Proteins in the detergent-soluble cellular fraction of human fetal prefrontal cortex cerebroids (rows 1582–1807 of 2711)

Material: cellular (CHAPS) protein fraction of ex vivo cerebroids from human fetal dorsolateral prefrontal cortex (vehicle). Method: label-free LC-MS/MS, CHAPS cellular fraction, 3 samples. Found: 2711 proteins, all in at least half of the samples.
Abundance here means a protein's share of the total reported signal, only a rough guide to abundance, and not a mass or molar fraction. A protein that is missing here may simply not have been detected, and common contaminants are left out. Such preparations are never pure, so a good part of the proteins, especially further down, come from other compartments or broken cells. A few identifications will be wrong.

Gene	Protein name	Amount (ppm)
KPNA3	Importin subunit alpha-4	21
ALDH1B1	Aldehyde dehydrogenase X, mitochondrial	21
VCL	Vinculin	21
DDX21	Nucleolar RNA helicase 2	21
CACNA2D1	Voltage-dependent calcium channel subunit alpha-2/delta-1	21
BRK1	Protein BRICK1	21
NDUFA10	NADH dehydrogenase [ubiquinone] 1 alpha subcomplex subunit 10, mitochondrial	20
ALDH5A1	Succinate-semialdehyde dehydrogenase, mitochondrial	20
KPNA1	Importin subunit alpha-5	20
NDUFA13	NADH dehydrogenase [ubiquinone] 1 alpha subcomplex subunit 13	20
YTHDF2	YTH domain-containing family protein 2	20
GNB4	Guanine nucleotide-binding protein subunit beta-4	20
TWF2	Twinfilin-2	20
POU3F3	POU domain, class 3, transcription factor 3	20
CYB5A	Cytochrome b5	20
NDUFV2	NADH dehydrogenase [ubiquinone] flavoprotein 2, mitochondrial	20
MSMO1	Methylsterol monooxygenase 1	20
FABP3	Fatty acid-binding protein, heart	20
TIMM44	Mitochondrial import inner membrane translocase subunit TIM44	20
CADM3	Cell adhesion molecule 3	20
HDGFL3	Hepatoma-derived growth factor-related protein 3	20
AIP	AH receptor-interacting protein	20
CAB39	Calcium-binding protein 39	20
ACTR1B	Beta-centractin	20
DHX30	ATP-dependent RNA helicase DHX30	20
ASMTL	Probable bifunctional dTTP/UTP pyrophosphatase/methyltransferase protein	20
TMSB10	Thymosin beta-10	20
COASY	Bifunctional coenzyme A synthase	20
VRK1	Serine/threonine-protein kinase VRK1	20
KLC4	Kinesin light chain 4	19
RAB3GAP1	Rab3 GTPase-activating protein catalytic subunit	19
ATL1	Atlastin-1	19
UBQLN4	Ubiquilin-4	19
UQCRB	Cytochrome b-c1 complex subunit 7	19
RAB2B	Ras-related protein Rab-2B	19
SELENOH	Selenoprotein H	19
ZPR1	Zinc finger protein ZPR1	19
TNPO2	Transportin-2	19
BRWD1	Bromodomain and WD repeat-containing protein 1	19
CHTOP	Chromatin target of PRMT1 protein	19
MEAK7	MTOR-associated protein MEAK7	19
CETN2	Centrin-2	19
PLCB1	1-phosphatidylinositol 4,5-bisphosphate phosphodiesterase beta-1	19
METAP2	Methionine aminopeptidase 2	19
PCYOX1L	Prenylcysteine oxidase 1-like	19
CPE	Carboxypeptidase E	19
RAB5A	Ras-related protein Rab-5A	19
RBM15	RNA-binding protein 15	19
MICAL1	[F-actin]-monooxygenase MICAL1	19
ADK	Adenosine kinase	19
USP47	Ubiquitin carboxyl-terminal hydrolase 47	19
WDR82	WD repeat-containing protein 82	19
RSBN1	Lysine-specific demethylase 9	19
MTDH	Protein LYRIC	19
BCR	Breakpoint cluster region protein	19
PSME3	Proteasome activator complex subunit 3	19
GLRX	Glutaredoxin-1	19
MLEC	Malectin	19
LBR	Delta(14)-sterol reductase LBR	19
GABARAP	Gamma-aminobutyric acid receptor-associated protein	19
NDUFB10	NADH dehydrogenase [ubiquinone] 1 beta subcomplex subunit 10	19
UCHL5	Ubiquitin carboxyl-terminal hydrolase	19
OAT	Ornithine aminotransferase, mitochondrial	19
CARM1	Histone-arginine methyltransferase CARM1	18
MAP1A	Microtubule-associated protein 1A	18
RBM3	RNA-binding protein 3	18
HPF1	Histone PARylation factor 1	18
SNCA	Alpha-synuclein	18
DRAP1	Dr1-associated corepressor	18
LRBA	Lipopolysaccharide-responsive and beige-like anchor protein	18
RRAGC	Ras-related GTP-binding protein C	18
RNF214	RING finger protein 214	18
EIF1AY	Eukaryotic translation initiation factor 1A, Y-chromosomal	18
DTYMK	Thymidylate kinase	18
CUL2	Cullin-2	18
AP1G1	AP-1 complex subunit gamma-1	18
FAM171A2	Protein FAM171A2	18
NUDT16L1	Tudor-interacting repair regulator protein	18
SSBP3	Single-stranded DNA-binding protein 3	18
GDAP1	Ganglioside-induced differentiation-associated protein 1	18
EXOSC6	Exosome complex component MTR3	18
LSM14A	Protein LSM14 homolog A	18
AKT1	RAC-alpha serine/threonine-protein kinase	18
CDS2	Phosphatidate cytidylyltransferase 2	18
UBL4A	Ubiquitin-like protein 4A	18
HTRA1	Serine protease HTRA1	18
EPS15L1	Epidermal growth factor receptor substrate 15-like 1	17
HIP1R	Huntingtin-interacting protein 1-related protein	17
WDR18	WD repeat-containing protein 18	17
PPIL1	Peptidyl-prolyl cis-trans isomerase-like 1	17
ERO1A	ERO1-like protein alpha	17
NAP1L5	Nucleosome assembly protein 1-like 5	17
FLNB	Filamin-B	17
NUP98	Nuclear pore complex protein Nup98-Nup96	17
ATP6V0D1	V-type proton ATPase subunit	17
PNP	Purine nucleoside phosphorylase	17
ZFR	Zinc finger RNA-binding protein	17
CLTB	Clathrin light chain B	17
EIF2B1	Translation initiation factor eIF2B subunit alpha	17
GFUS	GDP-L-fucose synthase	17
SMCHD1	Structural maintenance of chromosomes flexible hinge domain-containing protein 1	17
RALGAPA1	Ral GTPase-activating protein subunit alpha-1	17
PRPF31	U4/U6 small nuclear ribonucleoprotein Prp31	17
HSPBP1	Hsp70-binding protein 1	17
VPS26A	Vacuolar protein sorting-associated protein 26A	17
VAC14	Protein VAC14 homolog	17
RASA1	Ras GTPase-activating protein 1	17
COPS2	COP9 signalosome complex subunit 2	17
THOC2	THO complex subunit 2	17
LAMP1	Lysosome-associated membrane glycoprotein 1	17
GFPT1	Glutamine--fructose-6-phosphate aminotransferase [isomerizing] 1	17
PSMD5	26S proteasome non-ATPase regulatory subunit 5	17
XPOT	Exportin-T	16
ZNF532	Zinc finger protein 532	16
SEPTIN6	Septin-6	16
PPP1CC	Serine/threonine-protein phosphatase	16
RELA	RELA protein	16
U2SURP	U2 snRNP-associated SURP motif-containing protein	16
CLINT1	Clathrin interactor 1	16
DCPS	m7GpppX diphosphatase	16
TTC1	Tetratricopeptide repeat protein 1	16
PQBP1	Polyglutamine-binding protein 1	16
NDUFB9	NADH dehydrogenase [ubiquinone] 1 beta subcomplex subunit 9	16
PTPN1	Tyrosine-protein phosphatase non-receptor type 1	16
HIP1	Huntingtin-interacting protein 1	16
SNRPB2	U2 small nuclear ribonucleoprotein B''	16
CADM4	Cell adhesion molecule 4	16
NUCB2	Nucleobindin 2, isoform CRA_b	16
RNPEP	Aminopeptidase B	16
FAM50A	Protein FAM50A	16
MOB1B	MOB kinase activator 1B	16
RABEP1	Rab GTPase-binding effector protein 1	16
CYP51A1	Lanosterol 14-alpha demethylase	16
NXN	Nucleoredoxin	16
SSR4	Translocon-associated protein subunit delta	16
QKI	KH domain-containing RNA-binding protein QKI	16
EXOC7	Exocyst complex component 7	16
PBRM1	Protein polybromo-1	16
MGST3	Microsomal glutathione S-transferase 3	16
STRIP1	Striatin-interacting protein 1	16
PBX1	Pre-B-cell leukemia transcription factor 1	16
PRRT2	Proline-rich transmembrane protein 2	16
CTNNBL1	Beta-catenin-like protein 1	16
DNPH1	5-hydroxymethyl-dUMP N-hydrolase	15
C11orf54	Ester hydrolase C11orf54	15
LSM12	Protein LSM12	15
UBA3	NEDD8-activating enzyme E1 catalytic subunit	15
TUBGCP3	Gamma-tubulin complex component 3	15
SYN3	Synapsin-3	15
RIDA	2-iminobutanoate/2-iminopropanoate deaminase	15
RAB35	Ras-related protein Rab-35	15
BID	BH3-interacting domain death agonist	15
CHMP2A	Charged multivesicular body protein 2a	15
SNX27	Sorting nexin-27	15
TRIM3	Tripartite motif-containing protein 3	15
GALNT2	Polypeptide N-acetylgalactosaminyltransferase 2	15
LRRC20	Leucine-rich repeat-containing protein 20	15
SYP	Synaptophysin	15
B4DLN1	cDNA FLJ60124, highly similar to Mitochondrial dicarboxylate carrier	15
SLC25A24	Mitochondrial adenyl nucleotide antiporter SLC25A24	15
TSNAX	Translin-associated protein X	15
POLB	DNA polymerase beta	15
THOP1	Thimet oligopeptidase	15
RAD21	Double-strand-break repair protein rad21 homolog	15
PRPF4	U4/U6 small nuclear ribonucleoprotein Prp4	15
ABCE1	ATP-binding cassette sub-family E member 1	15
ATCAY	Caytaxin	15
LGALS7	Galectin-7	15
HIBCH	3-hydroxyisobutyryl-CoA hydrolase, mitochondrial	15
CNOT3	CCR4-NOT transcription complex subunit 3	15
ADGRG1	Adhesion G-protein coupled receptor G1	15
CPSF2	Cleavage and polyadenylation specificity factor subunit 2	15
GUCY1B1	Guanylate cyclase 1 soluble subunit beta 1	15
SIN3A	Paired amphipathic helix protein Sin3a	15
PDS5A	Sister chromatid cohesion protein PDS5 homolog A	15
GOLGA5	Golgin subfamily A member 5	14
LRRC57	Leucine-rich repeat-containing protein 57	14
STX1A	Syntaxin-1A	14
CHMP3	Charged multivesicular body protein 3	14
AP3B2	AP-3 complex subunit beta-2	14
MOXD1	DBH-like monooxygenase protein 1	14
ZC2HC1A	Zinc finger C2HC domain-containing protein 1A	14
FAM162A	Protein FAM162A	14
TCEA1	Transcription elongation factor A protein 1	14
TRMT112	Multifunctional methyltransferase subunit TRM112-like protein	14
RAC3	Ras-related C3 botulinum toxin substrate 3	14
SRR	Serine racemase	14
MBD3	Methyl-CpG-binding domain protein 3	14
CAMK2G	Calcium/calmodulin-dependent protein kinase type II subunit gamma	14
CAPN2	Calpain-2 catalytic subunit	14
NAPB	Beta-soluble NSF attachment protein	14
ABHD16A	Phosphatidylserine lipase ABHD16A	14
AGAP1	Arf-GAP with GTPase, ANK repeat and PH domain-containing protein 1	14
PRPF3	U4/U6 small nuclear ribonucleoprotein Prp3	14
MEX3A	RNA-binding protein MEX3A	14
SMAP1	Stromal membrane-associated protein 1	14
DLG2	Disks large homolog 2	14
USP11	Ubiquitin carboxyl-terminal hydrolase 11	14
FNBP1L	Formin-binding protein 1-like	14
SPCS2	Signal peptidase complex subunit 2	14
PLCL2	Inactive phospholipase C-like protein 2	14
NMT1	Glycylpeptide N-tetradecanoyltransferase 1	14
KALRN	Kalirin	14
MEIS2	Homeobox protein Meis2	14
SCAI	Protein SCAI	14
LANCL2	LanC-like protein 2	14
IRF2BPL	Probable E3 ubiquitin-protein ligase IRF2BPL	13
STOML2	Stomatin-like protein 2, mitochondrial	13
GLS	Glutaminase kidney isoform, mitochondrial	13
NPLOC4	Nuclear protein localization protein 4 homolog	13
NDUFA8	NADH dehydrogenase [ubiquinone] 1 alpha subcomplex subunit 8	13
PC	Pyruvate carboxylase, mitochondrial	13
AP3M1	AP-3 complex subunit mu-1	13
MSI1	RNA-binding protein Musashi homolog 1	13
COPS7B	COP9 signalosome complex subunit 7b	13
CISD1	CDGSH iron-sulfur domain-containing protein 1	13
SLTM	SAFB-like transcription modulator	13
COX6C	Cytochrome c oxidase subunit 6C	13
VCPIP1	Deubiquitinating protein VCPIP1	13
NUP205	Nuclear pore complex protein Nup205	13
MAP2K1	Dual specificity mitogen-activated protein kinase kinase 1	13
TSC1	Hamartin	13
SAMHD1	Deoxynucleoside triphosphate triphosphohydrolase SAMHD1	13
HDAC6	Protein deacetylase HDAC6	13
YTHDC1	YTH domain-containing protein 1	13
VPS18	Vacuolar protein sorting-associated protein 18 homolog	13